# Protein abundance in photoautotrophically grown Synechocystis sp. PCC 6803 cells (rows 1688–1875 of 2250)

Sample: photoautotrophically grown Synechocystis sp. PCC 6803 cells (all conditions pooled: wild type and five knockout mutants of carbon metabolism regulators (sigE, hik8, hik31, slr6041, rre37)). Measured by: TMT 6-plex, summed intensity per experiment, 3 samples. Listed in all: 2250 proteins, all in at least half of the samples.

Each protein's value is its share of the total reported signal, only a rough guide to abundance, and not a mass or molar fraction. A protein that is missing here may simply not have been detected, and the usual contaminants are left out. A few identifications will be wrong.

sll1263 (Uncharacterized transporter sll1263): 17 ppm; murB (UDP-N-acetylenolpyruvoylglucosamine reductase): 17 ppm; ssr2857 (mercuric transport protein periplasmic component precursor): 16 ppm; rnz (Ribonuclease Z): 16 ppm; sll0710 (unknown protein): 16 ppm; sll1071 (Sll1071 protein): 16 ppm; sll0281 (unknown protein): 16 ppm; slr0651 (Slr0651 protein): 16 ppm; slr0913 (unknown protein): 16 ppm; sll0729 (probable DNA methyltransferase): 16 ppm.
slr1098 (Slr1098 protein): 16 ppm; sll1592 (two-component response regulator NarL subfamily): 16 ppm; slr0120 (probable tRNA/rRNA methyltransferase): 16 ppm; sll1462 (putative hydrogenase expression/formation protein HypE): 16 ppm; slr0401 (periplasmic polyamine-binding protein of ABC transporter): 16 ppm; sll0913 (Sll0913 protein): 16 ppm; slr1235 (Slr1235 protein): 16 ppm; slr2030 (Slr2030 protein): 16 ppm; sll1946 (Sll1946 protein): 16 ppm; sll0867 (Sll0867 protein): 16 ppm.
sll1869 (probable dioxygenase, Rieske iron-sulfur component): 16 ppm; ruvA (Holliday junction branch migration complex subunit RuvA): 16 ppm; nrdR (Transcriptional repressor NrdR): 16 ppm; rsgA (Small ribosomal subunit biogenesis GTPase RsgA): 16 ppm; sll1550 (probable porin): 16 ppm; slr5056 (probable glycosyltransferase): 16 ppm; sll7087 (unknown protein): 15 ppm; ureF (Urease accessory protein UreF): 15 ppm; slr1094 (Slr1094 protein): 15 ppm; slr1710 (penicillin-binding protein): 15 ppm.
slr0149 (Slr0149 protein): 15 ppm; slr0593 (cAMP binding membrane protein): 15 ppm; slr2046 (unknown protein): 15 ppm; slr7080 (unknown protein): 15 ppm; sll1666 (DnaJ-like protein): 15 ppm; mutS2 (Endonuclease MutS2): 15 ppm; sll1634 (Sll1634 protein): 15 ppm; sll1297 (probable dioxygenase, Rieske iron-sulfur component): 15 ppm; sll7028 (Sll7028 protein): 15 ppm; slr0288 (glutamate--ammonia ligase): 15 ppm.
cpcF (Phycocyanin alpha phycocyanobilin lyase CpcF): 15 ppm; slr1813 (Slr1813 protein): 14 ppm; slr0889 (Uncharacterized protein slr0889): 14 ppm; slr1384 (Slr1384 protein): 14 ppm; sll0938 (aspartate transaminase): 14 ppm; sll1360 (DNA polymerase III subunit gamma/tau): 14 ppm; sll7044 (plasmid partition protein ParA homolog): 14 ppm; hslO (33 kDa chaperonin): 14 ppm; sll0703 (unknown protein): 14 ppm; slr1507 (Slr1507 protein): 14 ppm.
ddpX (D-alanyl-D-alanine dipeptidase): 14 ppm; sll0412 (UPF0754 thylakoid membrane protein sll0412): 14 ppm; nadA (Quinolinate synthase): 14 ppm; slr0728 (Slr0728 protein): 14 ppm; slr0664 (Slr0664 protein): 14 ppm; slr1849 (probable mercuric reductase): 14 ppm; slr1472 (Slr1472 protein): 14 ppm; slr0668 (unknown protein): 14 ppm; sll0721 (unknown protein): 14 ppm; slr1324 (two-component hybrid sensor and regulator): 14 ppm.
slr1259 (Slr1259 protein): 14 ppm; slr0748 (Slr0748 protein): 14 ppm; sll1527 (unknown protein): 14 ppm; slr1933 (dTDP-4-dehydrorhamnose 3,5-epimerase): 14 ppm; slr0144 (Slr0144 protein): 14 ppm; sll7078 (unknown protein): 14 ppm; radA (DNA repair protein RadA): 14 ppm; slr1114 (Slr1114 protein): 14 ppm; slr6011 (probable nuclease): 14 ppm; cikA (Circadian input-output histidine kinase CikA): 14 ppm.
slr0351 (Slr0351 protein): 13 ppm; slr0971 (Slr0971 protein): 13 ppm; crtB (15-cis-phytoene synthase): 13 ppm; sll1770 (Uncharacterized protein sll1770): 13 ppm; slr0646 (probable D-alanyl-D-alanine carboxypeptidase): 13 ppm; slr0362 (Slr0362 protein): 13 ppm; slr0454 (RND multidrug efflux transporter): 13 ppm; sll7089 (unknown protein): 13 ppm; slr1245 (transcriptional regulator): 13 ppm; sll0405 (unknown protein): 13 ppm.
miaA (tRNA dimethylallyltransferase): 13 ppm; slr1162 (unknown protein): 13 ppm; slr0545 (Auxin-induced protein): 12 ppm; lipA1 (Lipoyl synthase 1): 12 ppm; sll1193 (Sll1193 protein): 12 ppm; coaE (Dephospho-CoA kinase): 12 ppm; slr1243 (unknown protein): 12 ppm; slr0918 (Methionine aminopeptidase A): 12 ppm; slr0953 (sucrose-phosphate phosphatase): 12 ppm; slr1826 (Slr1826 protein): 12 ppm.
sll0563 (unknown protein): 12 ppm; slr0150 (ferredoxin, petF-like protein): 12 ppm; btpA (Photosystem I biogenesis protein BtpA): 12 ppm; slr1901 (ATP-binding protein of ABC transporter): 12 ppm; sll0556 (Na+/H+ antiporter): 12 ppm; slr1821 (Putative zinc metalloprotease slr1821): 12 ppm; ssr1527 (probable molybdopterin): 12 ppm; sll0544 (DNA polymerase III subunit delta): 12 ppm; sll0284 (Sll0284 protein): 12 ppm; sll1656 (Sll1656 protein): 12 ppm.
slr0615 (ATP-binding protein of ABC transporter): 12 ppm; sll1612 (folylpolyglutamate synthase): 12 ppm; sll1906 (44.5 kD bacteriochlorophyll synthase subunit): 12 ppm; slr0197 (competence protein): 12 ppm; slr1664 (Slr1664 protein): 12 ppm; ssr1238 (hypothetical protein): 12 ppm; narB (Nitrate reductase): 12 ppm; uppS (Isoprenyl transferase): 12 ppm; truA (tRNA pseudouridine synthase A): 12 ppm; sll1355 (Sll1355 protein): 12 ppm.
rsmE (Ribosomal RNA small subunit methyltransferase E): 12 ppm; slr1803 (adenine-specific DNA methylase): 12 ppm; ssr1766 (Ssr1766 protein): 12 ppm; slr1083 (Slr1083 protein): 12 ppm; sll0154 (Putative gluconeogenesis factor): 12 ppm; slr2080 (Slr2080 protein): 12 ppm; ggtB (Osmoprotective compounds-binding protein GgtB): 12 ppm; rimM (Ribosome maturation factor RimM): 12 ppm; sll2003 (Sll2003 protein): 12 ppm; sll0447 (unknown protein): 12 ppm.
slr0643 (Slr0643 protein): 12 ppm; sll1915 (Sll1915 protein): 12 ppm; slr0592 (Slr0592 protein): 11 ppm; folP (Dihydropteroate synthase): 11 ppm; slr0402 (dITP/XTP pyrophosphatase): 11 ppm; psbH (Photosystem II reaction center protein H): 11 ppm; slr1169 (unknown protein): 11 ppm; slr2048 (periplasmic protein, function unknown): 11 ppm; sll1231 (mannosyltransferase): 11 ppm; sll0546 (Uncharacterized protein sll0546): 11 ppm.
slr1917 (Slr1917 protein): 11 ppm; slr1149 (ATP-binding protein of ABC transporter): 11 ppm; menD (2-succinyl-5-enolpyruvyl-6-hydroxy-3-cyclohexene-1-carboxylate synthase): 11 ppm; slr0114 (putative PP2C-type protein phosphatase): 11 ppm; slr0192 (Slr0192 protein): 11 ppm; sll1708 (two-component response regulator NarL subfamily): 11 ppm; slr1037 (two-component response regulator CheY subfamily): 11 ppm; ssl1464 (unknown protein): 11 ppm; slr2077 (probable ABC transporter, periplasmic binding protein): 11 ppm; bioD (ATP-dependent dethiobiotin synthetase BioD): 11 ppm.
sll1123 (Sll1123 protein): 11 ppm; slr5078 (similar to potassium channel protein): 11 ppm; slr0903 (Uncharacterized protein slr0903): 11 ppm; sll1879 (Ycf55-like protein): 11 ppm; sll1870 (ATP-binding protein of ABC transporter): 11 ppm; slr0329 (glucokinase): 11 ppm; slr9101 (replication protein A): 11 ppm; sll0993 (potassium channel): 11 ppm; slr1211 (cobalt-chelatase subunit CobN): 11 ppm; kaiB3 (Circadian clock protein KaiB3): 11 ppm.
nth (Endonuclease III): 11 ppm; slr1776 (high affinity sulfate transporter): 11 ppm; mnmA (tRNA-specific 2-thiouridylase MnmA): 11 ppm; slr1495 (Slr1495 protein): 11 ppm; slr0327 (iron(III) ABC transporter, permease protein): 10 ppm; slr0407 (Slr0407 protein): 10 ppm; slr1771 (unknown protein): 10 ppm; slr0147 (Slr0147 protein): 10 ppm; sll0485 (two-component response regulator NarL subfamily): 10 ppm; slr1907 (Slr1907 protein): 10 ppm.
ssl0294 (UPF0426 protein ssl0294): 10 ppm; sll1286 (transcriptional regulator): 10 ppm; slr0880 (similar to fibronectin binding protein): 10 ppm; ssl3364 (CP12 polypeptide): 10 ppm; sll0306 (RNA polymerase group 2 sigma factor): 10 ppm; slr7014 (unknown protein): 10 ppm; sll1129 (2-hydroxy-6-oxohepta-2,4-dienoate hydrolase): 10 ppm; sll1477 (Sll1477 protein): 10 ppm; slr1503 (Slr1503 protein): 10 ppm; sll1072 (Sll1072 protein): 10 ppm.
slr7068 (Slr7068 protein): 9.9 ppm; rsfS (Ribosomal silencing factor RsfS): 9.9 ppm; slr1529 (nitrogen assimilation regulatory protein): 9.9 ppm; slr1115 (probable methyltransferase): 9.8 ppm; sll0162 (Sll0162 protein): 9.8 ppm; sll0295 (Sll0295 protein): 9.8 ppm; nhaS2 (Na(+)/H(+) antiporter NhaS2): 9.7 ppm; slr0211 (Slr0211 protein): 9.6 ppm; slr1462 (Slr1462 protein): 9.6 ppm; sll0921 (two-component response regulator NarL subfamily): 9.6 ppm.
ssl0467 (unknown protein): 9.5 ppm; slr1053 (unknown protein): 9.5 ppm; slr1212 (similar to two-component sensor histidine kinase): 9.5 ppm; slr2112 (putative transposase): 9.5 ppm; sll8002 (Sll8002 protein): 9.4 ppm; slr0516 (Uncharacterized protein slr0516): 9.4 ppm; slr1189 (unknown protein): 9.4 ppm; mraY (Phospho-N-acetylmuramoyl-pentapeptide-transferase): 9.4 ppm.